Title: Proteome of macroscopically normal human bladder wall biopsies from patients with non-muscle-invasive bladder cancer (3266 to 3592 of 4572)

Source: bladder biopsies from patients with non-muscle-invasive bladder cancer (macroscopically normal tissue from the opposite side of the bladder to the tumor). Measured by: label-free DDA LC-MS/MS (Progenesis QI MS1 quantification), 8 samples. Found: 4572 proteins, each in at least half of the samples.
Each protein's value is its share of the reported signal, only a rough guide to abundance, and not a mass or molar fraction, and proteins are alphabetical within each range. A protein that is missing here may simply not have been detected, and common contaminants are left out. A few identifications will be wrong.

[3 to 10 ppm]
AP2-associated protein kinase 1 (AAK1); Acylphosphatase-1 (ACYP1); Acireductone dioxygenase (ADI1); Mitochondrial 10-formyltetrahydrofolate dehydrogenase (ALDH1L2); Chitobiosyldiphosphodolichol beta-mannosyltransferase (ALG1); Serine/threonine-protein phosphatase 6 regulatory ankyrin repeat subunit B (ANKRD44); Amyloid beta A4 precursor protein-binding family B member 1-interacting protein (APBB1IP); RNA helicase aquarius (AQR); ADP-ribosylation factor-like protein 2 (ARL2); V-type proton ATPase 116 kDa subunit a 1 (ATP6V0A1); Ataxin-3 (ATXN3); BAG family molecular chaperone regulator 1 (BAG1); Biogenesis of lysosome-related organelles complex 1 subunit 2 (BLOC1S2); Ribosome biogenesis protein BMS1 homolog (BMS1); Biorientation of chromosomes in cell division protein 1-like 1 (BOD1L1); Caspase-3 (CASP3); Caspase-7 (CASP7); 3-oxoacyl-[acyl-carrier-protein] reductase (CBR4).
CCN family member 5 (CCN5); Serine/threonine-protein kinase MRCK beta (CDC42BPB); Cell adhesion molecule CEACAM1 (CEACAM1); Charged multivesicular body protein 1a (CHMP1A); Charged multivesicular body protein 2b (CHMP2B); CAP-Gly domain-containing linker protein 1 (CLIP1); CCR4-NOT transcription complex subunit 1 (CNOT1/CCDC175); COMM domain-containing protein 2 (COMMD2); Atypical kinase COQ8A, mitochondrial (COQ8A); C-reactive protein (CRP); Beta/gamma crystallin domain-containing protein 1 (CRYBG1); Cystatin-C (CST3); Spliceosome-associated protein CWC15 homolog (CWC15); Cytochrome P450 4F12 (CYP4F12); Probable ATP-dependent RNA helicase DDX23 (DDX23); 7-dehydrocholesterol reductase (DHCR7); Dehydrogenase/reductase SDR family member 4 (DHRS4); ATP-dependent RNA helicase DHX30 (DHX30).
Disks large-associated protein 4 (DLGAP4); Ephrin-B2 (EFNB2); Translation initiation factor eIF2B subunit epsilon (EIF2B5); Protein farnesyltransferase subunit beta (FNTB); GTP-binding protein 4 (GTPBP4); Hexokinase-2 (HK2); Porphobilinogen deaminase (HMBS); Heme oxygenase 2 (HMOX2); Integrin alpha-8 (ITGA8); Integral membrane protein 2B (ITM2B); Inositol 1,4,5-trisphosphate-gated calcium channel ITPR2 (ITPR2); Lysocardiolipin acyltransferase 1 (LCLAT1); Leucine-rich repeat and calponin homology domain-containing protein 1 (LRCH1); Leucine-rich repeat-containing protein 57 (LRRC57); Latent-transforming growth factor beta-binding protein 2 (LTBP2); MAP7 domain-containing protein 1 (MAP7D1); Methyl-CpG-binding domain protein 2 (MBD2); DNA replication licensing factor MCM3 (MCM3).
DNA replication licensing factor MCM6 (MCM6); Mitofusin-2 (MFN2); Large ribosomal subunit protein mL49 (MRPL49); Small ribosomal subunit protein mS27 (MRPS27); Small ribosomal subunit protein uS5m (MRPS5); Cytochrome c oxidase subunit 3 (MT-CO3); Serine/threonine-protein kinase mTOR (MTOR); Multivesicular body subunit 12A (MVB12A); MYG1 exonuclease (MYG1); SH2/SH3 adapter protein NCK1 (NCK1); NADH dehydrogenase [ubiquinone] 1 subunit C2 (NDUFC2); 28S rRNA (cytosine(4447)-C(5))-methyltransferase (NOP2); GTPase NRas (NRAS); Nardilysin (NRDC/TCP11L2); Nuclear pore complex protein Nup214 (NUP214); Obscurin (OBSCN); Oxysterol-binding protein-related protein 8 (OSBPL8); Ethanolamine-phosphate cytidylyltransferase (PCYT2).
PDZ and LIM domain protein 2 (PDLIM2); p53 apoptosis effector related to PMP-22 (PERP); Peroxisomal biogenesis factor 19 (PEX19); Putative phospholipase B-like 2 (PLBD2); Plexin domain-containing protein 2 (PLXDC2); Protein prune homolog 2 (PRUNE2); Phosphoserine aminotransferase (PSAT1); Tyrosine-protein phosphatase non-receptor type 12 (PTPN12); Receptor-type tyrosine-protein phosphatase F (PTPRF); Pregnancy zone protein (PZP); Uncharacterized protein FLJ45252 (Q6ZSR9); Ras-related protein Rab-31 (RAB31); Ras-related protein Rap-2c (RAP2C); Ras GTPase-activating protein 1 (RASA1); Probable RNA-binding protein 23 (RBM23); RNA-binding protein 4B (RBM4B); Ribonuclease 4 (RNASE4); Protein S100-A14 (S100A14).
Long-chain fatty acid transport protein 2 (SLC27A2); Stromal membrane-associated protein 2 (SMAP2); U2 small nuclear ribonucleoprotein B'' (SNRPB2); Kunitz-type protease inhibitor 2 (SPINT2); Signal peptide peptidase-like 2A (SPPL2A); Serine/threonine-protein kinase 10 (STK10); Syntaxin-5 (STX5); Syntaxin-binding protein 1 (STXBP1); Synapse-associated protein 1 (SYAP1); Translational activator of cytochrome c oxidase 1 (TACO1); TBC1 domain family member 17 (TBC1D17); TBC1 domain family member 5 (TBC1D5); Transducin beta-like protein 3 (TBL3); Ribosome quality control complex subunit TCF25 (TCF25); Protein THEMIS2 (THEMIS2); Transmembrane emp24 domain-containing protein 3 (TMED3); EKC/KEOPS complex subunit TP53RK (TP53RK); Trophoblast glycoprotein (TPBG).
Tumor necrosis factor receptor type 1-associated DEATH domain protein (TRADD); Gamma-tubulin complex component 2 (TUBGCP2); (E3-independent) E2 ubiquitin-conjugating enzyme (UBE2O); Ubiquitin carboxyl-terminal hydrolase 10 (USP10); Vacuolar protein-sorting-associated protein 36 (VPS36); Vacuolar protein sorting-associated protein 37B (VPS37B); Ribosome biogenesis protein WDR12 (WDR12); WD repeat-containing protein 37 (WDR37); YLP motif-containing protein 1 (YLPM1); Zinc finger protein-like 1 (ZFPL1); Zinc finger RNA-binding protein (ZFR).

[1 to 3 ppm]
Angio-associated migratory cell protein (AAMP); Alanine--tRNA ligase, mitochondrial (AARS2); Iron-sulfur clusters transporter ABCB7, mitochondrial (ABCB7); ATP-binding cassette sub-family C member 4 (ABCC4); Peroxisomal acyl-coenzyme A oxidase 3 (ACOX3); Acetyl-coenzyme A synthetase 2-like, mitochondrial (ACSS1); A-kinase anchor protein 8-like (AKAP8L); Dolichyl pyrophosphate Glc1Man9GlcNAc2 alpha-1,3-glucosyltransferase (ALG8); Anthrax toxin receptor 2 (ANTXR2); Asparagine synthetase [glutamine-hydrolyzing] (ASNS); Cysteine protease ATG4B (ATG4B); Autophagy protein 5 (ATG5); Phospholipid-transporting ATPase IF (ATP11B); ATP synthase mitochondrial F1 complex assembly factor 2 (ATPAF2); Ataxin-2-like protein (ATXN2L); Lys-63-specific deubiquitinase BRCC36 (BRCC3); Ribosome biogenesis protein BRX1 homolog (BRIX1); UPF0598 protein C8orf82 (C8orf82); Calcium-regulated heat-stable protein 1 (CARHSP1); Caspase-6 (CASP6/CHRNE); Coiled-coil and C2 domain-containing protein 1A (CC2D1A); CD177 antigen (CD177); ADP-ribosyl cyclase/cyclic ADP-ribose hydrolase 1 (CD38); Cyclin-dependent kinase 2 (CDK2); Cell surface hyaluronidase CEMIP2 (CEMIP2); Protein cholesin (CHLSN).
Charged multivesicular body protein 3 (CHMP3); Cysteine and histidine-rich domain-containing protein 1 (CHORDC1); Cytosolic iron-sulfur assembly component 2B (CIAO2B); Anamorsin (CIAPIN1); Calcium-activated chloride channel regulator 2 (CLCA2); Chloride channel CLIC-like protein 1 (CLCC1); Claudin-1 (CLDN1); Mitochondrial disaggregase (CLPB); UMP-CMP kinase 2, mitochondrial (CMPK2); COMM domain-containing protein 4 (COMMD4); Cleavage and polyadenylation specificity factor subunit 2 (CPSF2); Protein cereblon (CRBN); Cartilage acidic protein 1 (CRTAC1); Casein kinase I isoform alpha (CSNK1A1); Cleavage stimulation factor subunit 3 (CSTF3); Plasma membrane ascorbate-dependent reductase CYBRD1 (CYBRD1); DNA damage-binding protein 2 (DDB2); Nucleolar RNA helicase 2 (DDX21); Exosome complex exonuclease RRP44 (DIS3); Dedicator of cytokinesis protein 2 (DOCK2); Dolichyldiphosphatase 1 (DOLPP1); Thymidylate kinase (DTYMK); Ephrin-B1 (EFNB1); Protein EFR3 homolog A (EFR3A); Eukaryotic translation initiation factor 4E-binding protein 2 (EIF4EBP2); Protein FAM91A1 (FAM91A1).
Follistatin-related protein 1 (FSTL1); Alpha-ketoglutarate-dependent dioxygenase FTO (FTO); Gamma-aminobutyric acid receptor-associated protein (GABARAP); GA-binding protein alpha chain (GABPA); Transcriptional repressor p66-beta (GATAD2B); Glucosamine 6-phosphate N-acetyltransferase (GNPNAT1); Golgin subfamily A member 4 (GOLGA4); Golgi phosphoprotein 3-like (GOLPH3L); Vesicle transport protein GOT1B (GOLT1B); GPI-anchor transamidase component GPAA1 (GPAA1); Glycerol-3-phosphate dehydrogenase [NAD(+)], cytoplasmic (GPD1); G-protein coupled receptor family C group 5 member C (GPRC5C); Gasdermin-E (GSDME); HLA class I histocompatibility antigen, C alpha chain (HLA-C); High mobility group nucleosome-binding domain-containing protein 5 (HMGN5); Heme oxygenase 1 (HMOX1); Hippocalcin-like protein 1 (HPCAL1); Heparan sulfate 2-O-sulfotransferase 1 (HS2ST1); Hsp70-binding protein 1 (HSPBP1); Interferon-induced 35 kDa protein (IFI35); Immunoglobulin-binding protein 1 (IGBP1); Inhibitor of nuclear factor kappa-B kinase subunit beta (IKBKB); Inositol 1,4,5-triphosphate receptor associated 2 (IRAG2); Interferon regulatory factor 6 (IRF6); E3 ubiquitin-protein ligase Itchy homolog (ITCH); Integrin beta-3 (ITGB3).
Integrin beta-5 (ITGB5); Bifunctional peptidase and (3S)-lysyl hydroxylase JMJD7 (JMJD7); E3 ubiquitin-protein ligase KCMF1 (KCMF1); Lysine-specific histone demethylase 1A (KDM1A); Kinesin light chain 4 (KLC4); Importin subunit alpha-1 (KPNA2/KPNA7); La-related protein 7 (LARP7); Galectin-8 (LGALS8); LLGL scribble cell polarity complex component 2 (LLGL2); LIM domain only protein 7 (LMO7); Leucine-rich repeat serine/threonine-protein kinase 2 (LRRK2); E3 ubiquitin-protein ligase LRSAM1 (LRSAM1); Dolichyl-diphosphooligosaccharide--protein glycosyltransferase subunit MAGT1 (MAGT1); Mitogen-activated protein kinase 13 (MAPK13); Methyltransferase-like 26 (METTL26); Corrinoid adenosyltransferase MMAB (MMAB); Matrix metalloproteinase-14 (MMP14); Large ribosomal subunit protein uL15m (MRPL15); Large ribosomal subunit protein uL2m (MRPL2); Large ribosomal subunit protein mL44 (MRPL44); Large ribosomal subunit protein mL45 (MRPL45); Large ribosomal subunit protein mL46 (MRPL46); Small ribosomal subunit protein bS1m (MRPS28); Small ribosomal subunit protein uS7m (MRPS7); Diphosphomevalonate decarboxylase (MVD); Myeloid differentiation primary response protein MyD88 (MYD88).
N-alpha-acetyltransferase 50 (NAA50); Nuclear receptor coactivator 5 (NCOA5); Negative elongation factor B (NELFB); Negative elongation factor C/D (NELFCD); Nischarin (NISCH); Neurolysin, mitochondrial (NLN); N-myc-interactor (NMI); Nicotinamide/nicotinic acid mononucleotide adenylyltransferase 1 (NMNAT1); Neuropilin-2 (NRP2); 5'-nucleotidase domain-containing protein 2 (NT5DC2); Protein N-terminal asparagine amidohydrolase (NTAN1); Iron-sulfur cluster transfer protein NUBPL (NUBPL); NudC domain-containing protein 1 (NUDCD1); ADP-ribose pyrophosphatase, mitochondrial (NUDT9); Inactive ubiquitin thioesterase OTULINL (OTULINL); Esterase OVCA2 (OVCA2); RNA polymerase II-associated factor 1 homolog (PAF1); Poly(A) polymerase alpha (PAPOLA); Bifunctional 3'-phosphoadenosine 5'-phosphosulfate synthase 1 (PAPSS1); Proline-, glutamic acid- and leucine-rich protein 1 (PELP1); Peroxisomal membrane protein PEX14 (PEX14); GPI ethanolamine phosphate transferase 3, catalytic subunit (PIGO); Type 1 phosphatidylinositol 4,5-bisphosphate 4-phosphatase (PIP4P1); Serine/threonine-protein kinase N1 (PKN1); Plakophilin-1 (PKP1); Cytosolic phospholipase A2 (PLA2G4A).
Pleckstrin homology domain-containing family A member 5 (PLEKHA5); Perilipin-1 (PLIN1); Mitochondrial-processing peptidase subunit alpha (PMPCA); Bifunctional polynucleotide phosphatase/kinase (PNKP); Patatin-like phospholipase domain-containing protein 6 (PNPLA6); Liprin-beta-2 (PPFIBP2); Peptidyl-prolyl cis-trans isomerase D (PPID); Peptidyl-prolyl cis-trans isomerase G (PPIG); Peptidyl-prolyl cis-trans isomerase-like 4 (PPIL4); Proteasome activator complex subunit 3 (PSME3); Proteasome assembly chaperone 1 (PSMG1); Phosphoserine phosphatase (PSPH); Parvalbumin alpha (PVALB); Periodic tryptophan protein 2 homolog (PWP2); RanBP-type and C3HC4-type zinc finger-containing protein 1 (RBCK1); RNA-binding protein 12 (RBM12); All-trans-retinol 13,14-reductase (RETSAT); Rhomboid-related protein 4 (RHBDD1); E3 ubiquitin-protein ligase RING2 (RNF2); Ribosomal protein S6 kinase alpha-1 (RPS6KA1); Ribonucleoside-diphosphate reductase subunit M2 B (RRM2B); Retinoic acid receptor RXR-alpha (RXRA); SAP30-binding protein (SAP30BP); 45 kDa calcium-binding protein (SDF4); Selenoprotein H (SELENOH); Plasma serine protease inhibitor (SERPINA5).
Sex hormone-binding globulin (SHBG); Mitochondrial glutamate carrier 1 (SLC25A22); Sodium-coupled neutral amino acid symporter 2 (SLC38A2); Solute carrier family 41 member 3 (SLC41A3); Antileukoproteinase (SLPI); SWI/SNF-related matrix-associated actin-dependent regulator of chromatin subfamily A member 1 (SMARCA1); Sorting nexin-4 (SNX4); Protein spinster homolog 1 (SPNS1); Signal recognition particle 19 kDa protein (SRP19); SRSF protein kinase 1 (SRPK1); Cohesin subunit SA-1 (STAG1); Cohesin subunit SA-2 (STAG2); Syntaxin-10 (STX10); Symplekin (SYMPK); E3 ubiquitin-protein ligase synoviolin (SYVN1); Transforming acidic coiled-coil-containing protein 2 (TACC2); Phosphatidate cytidylyltransferase, mitochondrial (TAMM41); Threonine--tRNA ligase 2, cytoplasmic (TARS3); Deoxyribonuclease TATDN1 (TATDN1); Tubulin-specific chaperone D (TBCD); Serine/threonine-protein kinase TBK1 (TBK1); Thromboxane-A synthase (TBXAS1); V-type proton ATPase 116 kDa subunit a 3 (TCIRG1); THO complex subunit 6 (THOC6); Delta(14)-sterol reductase TM7SF2 (TM7SF2); Transmembrane 9 superfamily member 1 (TM9SF1).
Transmembrane protein 120A (TMEM120A); Transmembrane protein 126A (TMEM126A); DNA topoisomerase I, mitochondrial (TOP1MT); EKC/KEOPS complex subunit TPRKB (TPRKB); TRAF-type zinc finger domain-containing protein 1 (TRAFD1); Tripartite motif-containing protein 16 (TRIM16); E3 ubiquitin-protein ligase TRIM22 (TRIM22); tRNA (guanine(27)-N(2))-dimethyltransferase (TRMT1L); Ubiquitin-like modifier-activating enzyme 5 (UBA5); Ubiquitin-conjugating enzyme E2 Q1 (UBE2Q1); Ubiquitin carboxyl-terminal hydrolase 4 (USP4); Vesicle-associated membrane protein 7 (VAMP7); Vasorin (VASN); Guanine nucleotide exchange factor VAV2 (VAV2); Pantetheine hydrolase VNN2 (VNN2); VPS35 endosomal protein-sorting factor-like (VPS35L); Vacuolar protein sorting-associated protein 53 homolog (VPS53); V-type immunoglobulin domain-containing suppressor of T-cell activation (VSIR); WW domain-binding protein 2 (WBP2); WD repeat-containing protein 11 (WDR11); Exportin-T (XPOT); Protein YIF1A (YIF1A); Zinc finger CCCH domain-containing protein 4 (ZC3H4); Zinc finger protein 512 (ZNF512); Zinc finger Ran-binding domain-containing protein 2 (ZRANB2); Centromere/kinetochore protein zw10 homolog (ZW10).